Wild-type Bacillus subtilis proteome after 15 minutes at 54 °C compared with before heat shock

Wild-type Bacillus subtilis growing exponentially in LB at 37 °C was shifted to 54 °C. Whole-cell proteomes 15 minutes after the shift were compared with those taken just before. In this species, heat releases the repressors CtsR and HrcA from the promoters of protease and chaperone genes, and activates the general stress sigma factor SigB.

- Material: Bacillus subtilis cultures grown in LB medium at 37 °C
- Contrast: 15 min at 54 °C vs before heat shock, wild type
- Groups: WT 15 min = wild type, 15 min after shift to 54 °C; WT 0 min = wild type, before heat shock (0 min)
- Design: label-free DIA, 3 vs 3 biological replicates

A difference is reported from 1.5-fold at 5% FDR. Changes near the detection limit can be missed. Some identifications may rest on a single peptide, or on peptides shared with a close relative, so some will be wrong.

Of 2074 proteins compared, 117 were higher and 22 lower in “WT 15 min” than in “WT 0 min”.

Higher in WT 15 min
- Stress response protein YsnF (ysnF)  52×
- Uncharacterized protein YbyB (ybyB)  51×
- General stress protein 17M (yflT)  37×
- General stress protein A (gspA)  24×
- General stress protein 39 (ydaD)  20×
- Glucose starvation-inducible protein B (gsiB)  20×
- Co-chaperonin GroES (groES)  20×
- ATP-dependent Clp protease ATP-binding subunit ClpE (clpE)  16×
- Protein-arginine kinase activator protein (mcsA)  15×
- Uncharacterized protein YdhK (ydhK)  13×
- Uncharacterized membrane protein YyzH (yyzH)  11×
- Uncharacterized HTH-type transcriptional regulator YvkB (yvkB)  11×
- Protein-arginine kinase (mcsB)  10×
- Cadmium, zinc and cobalt-transporting ATPase (cadA)  10×
- Probable D-lyxose ketol-isomerase (ydaE)  10×
- NAD-dependent malic enzyme 3 (malS)  10×
- Chaperone protein HtpG (htpG)  9.7×
- Uncharacterized protein YjgD (yjgD)  9.3×
- General stress protein Ctc (ctc)  9.1×
- General stress protein 26 (ydaG)  8.5×
- Uncharacterized protein YfkI (yfkI)  8.4×
- Chaperonin GroEL (groEL)  7.8×
- Uncharacterized oxidoreductase YhxD (yhxD)  7.7×
- scyllo-inositol 2-dehydrogenase (NADP(+)) IolW (iolW)  7.4×
- Uncharacterized oxidoreductase YxbG (yxbG)  7.2×
- Probable oligo-1,6-glucosidase 2 (ycdG)  7×
- Uncharacterized membrane protein YuzA (yuzA)  7×
- General stress protein 20U (dps)  6.9×
- ATP-dependent Clp protease proteolytic subunit (clpP)  6.8×
- Putative sugar lactone lactonase YvrE (yvrE)  6.6×
- Regulatory protein MgsR (mgsR)  6.5×
- Uncharacterized protein YgxB (ygxB)  6.4×
- Negative regulator of genetic competence ClpC/MecB (clpC)  6.3×
- Putative thiamine pyrophosphate-containing protein YdaP (ydaP)  6×
- NADPH dehydrogenase (namA)  5.9×
- Stress response protein CsbD (csbD)  5.2×
- General stress protein 18 (yfkM)  5.1×
- Uncharacterized oxidoreductase YrpG (yrpG)  4.8×
- Probable oxidoreductase YjgC (yjgC)  4.7×
- Fatty-acid peroxygenase (cypC)  4.5×
- Glyoxal reductase (yvgN)  4.1×
- Large ribosomal subunit protein bL31B (rpmE2)  4.1×
- Uncharacterized protein YtxH (ytxH)  4×
- Xylose isomerase (xylA)  3.9×
- Tyrosine-protein kinase YwqD (ywqD)  3.9×
- Aldo-keto reductase YhdN (yhdN)  3.8×
- Iron-sulfur cluster carrier protein (salA)  3.8×
- Uncharacterized protein YjoA (yjoA)  3.7×
- Uncharacterized HTH-type transcriptional regulator YdgJ (ydgJ)  3.6×
- RNA polymerase sigma-B factor (sigB)  3.6×
- Protein SapB (sapB)  3.5×
- Anti-sigma-B factor antagonist (rsbV)  3.5×
- Uncharacterized membrane protein YrhP (yrhP)  3.5×
- Spermidine/spermine N(1)-acetyltransferase (paiA)  3.5×
- Glucose 1-dehydrogenase 2 (ycdF)  3.5×
- Thiol peroxidase (tpx)  3.4×
- Putative cysteine protease YraA (yraA)  3.4×
- Putative acyl--CoA ligase YdaB (ydaB)  3.2×
- Putative acetyltransferase YjbC (yjbC)  3.2×
- Probable NADH-dependent flavin oxidoreductase YqiG (yqiG)  3.2×
- Low molecular weight protein-tyrosine-phosphatase YfkJ (yfkJ)  3.1×
- Large ribosomal subunit protein bL9 (rplI)  3.1×
- Galactooligosaccharide-binding protein (ganS)  3.1×
- Thioredoxin (trxA)  3×
- Catalase-2 (katE)  3×
- Bifunctional cytochrome P450/NADPH--P450 reductase 2 (cypB)  2.9×
- General stress protein 30 (yxaB)  2.9×
- 6-carboxy-5,6,7,8-tetrahydropterin synthase (queD)  2.8×
- Dihydrolipoyllysine-residue succinyltransferase component of 2-oxoglutarate dehydrogenase complex (odhB)  2.7×
- Heat-inducible transcription repressor HrcA (hrcA)  2.7×
- Chaperone protein DnaK (dnaK)  2.7×
- UPF0637 protein YktB (yktB)  2.6×
- 6-phospho-beta-glucosidase GmuD (gmuD)  2.6×
- Serine-protein kinase RsbW (rsbW)  2.6×
- o-succinylbenzoate synthase (menC)  2.6×
- Uncharacterized protein YwcH (ywcH)  2.6×
- Putative hydrolase MhqD (mhqD)  2.5×
- Serine protease Do-like HtrA (htrA)  2.5×
- FMN reductase (NADPH) (nfrA1)  2.5×
- FMN reductase [NAD(P)H] (nfrA2)  2.4×
- Probable hydrolase YhcX (yhcX)  2.3×
- Uncharacterized sugar epimerase YhfK (yhfK)  2.3×
- Succinate-semialdehyde dehydrogenase [NADP(+)] (gabD)  2.2×
- Probable NADH-dependent butanol dehydrogenase 1 (yugJ)  2.2×
- Aldo-keto reductase IolS (iolS)  2.1×
- Succinate dehydrogenase iron-sulfur subunit (sdhB)  2.1×
- SPbeta prophage-derived uncharacterized protein YonI (yonI)  2.1×
- Uncharacterized oxidoreductase YqkF (yqkF)  2.1×
- Alkyl hydroperoxide reductase C (ahpC)  2×
- Small ribosomal subunit protein bS1 homolog (ypfD)  2×
- UPF0478 protein YtxG (ytxG)  2×
- Succinate dehydrogenase flavoprotein subunit (sdhA)  1.9×
- Large ribosomal subunit protein uL24 (rplX)  1.9×
- UTP--glucose-1-phosphate uridylyltransferase (gtaB)  1.8×
- Cyclic di-AMP receptor A (darA)  1.7×
- Lactate utilization protein B (lutB)  1.7×
- Uncharacterized protein YqeY (yqeY)  1.7×
- Purine nucleoside phosphorylase 1 (punA)  1.6×
- Phosphoglucomutase (pgcA)  1.6×
- Elongation factor Tu (tuf)  1.5×

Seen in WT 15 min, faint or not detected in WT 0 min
- Uncharacterized oxidoreductase YhdF (yhdF)  3/3 replicates
- UPF0053 protein YqhB (yqhB)  3/3 replicates
- Uncharacterized protein YdhI (ydhI)  3/3 replicates
- UPF0750 membrane protein YvjA (yvjA)  3/3 replicates
- Acylphosphatase (acyP)  3/3 replicates
- Putative serine/threonine-protein kinase YrzF (yrzF)  3/3 replicates
- Uncharacterized transporter YybO (yybO)  3/3 replicates
- Uncharacterized protein YflH (yflH)  3/3 replicates
- Putative cysteine desulfurase IscS 2 (iscS2)  3/3 replicates
- ClpXP adapter protein SpxH (spxH)  3/3 replicates
- Alpha-amylase (amyE)  3/3 replicates
- Sensor histidine kinase MalK (malK)  3/3 replicates
- Uncharacterized HTH-type transcriptional regulator YdeC (ydeC)  3/3 replicates
- Uncharacterized oxidoreductase YesF (yesF)  3/3 replicates
- Uncharacterized protein YuzH (yuzH)  3/3 replicates
- Uncharacterized protein YozC (yozC)  3/3 replicates
- Probable mannose-6-phosphate isomerase GmuF (gmuF)  3/3 replicates

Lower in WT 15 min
- Protoheme IX farnesyltransferase 2 (ctaB2)  5.4×
- Uncharacterized protein YlqH (ylqH)  4.8×
- Uncharacterized protein YfmQ (yfmQ)  3.6×
- Probable flavodoxin 2 (ykuP)  3.4×
- Stage III sporulation protein AH (spoIIIAH)  3.4×
- PTS system beta-glucoside-specific EIIBCA component (bglP)  3.4×
- Oligopeptide transport system permease protein OppC (oppC)  3.2×
- Minor teichoic acid biosynthesis protein GgaB (ggaB)  3.1×
- Ribonuclease M5 (rnmV)  3×
- Immunity protein WapI (wapI)  2.8×
- Cytochrome c biogenesis protein ResB (resB)  2.8×
- TPR repeat-containing protein YvcD (yvcD)  2.7×
- Dimodular nonribosomal peptide synthase (dhbF)  2.7×
- tRNA uridine(34) hydroxylase (trhO)  2.5×
- Acireductone dioxygenase (mtnD)  2.5×
- Uncharacterized protein YkuJ (ykuJ)  2.3×
- Transcriptional regulatory protein ResD (resD)  2.2×
- Uncharacterized protein YpbS (ypbS)  2.2×
- Type II methyltransferase M2.BsuMI (ydiP)  2.2×
- Probable phosphatase YqeG (yqeG)  2×
- Iron-uptake system-binding protein (feuA)  1.7×
- Large ribosomal subunit assembly factor BipA (bipA)  1.7×

Most of the strongest increases belong to the three classic heat-responsive regulons. The CtsR regulon contributes ClpE, ClpP, McsA and McsB, and the HrcA regulon contributes GroES and GroEL. Many SigB-dependent general stress proteins also rise, including GsiB, YflT, GspA, YdaD, Ctc and Dps.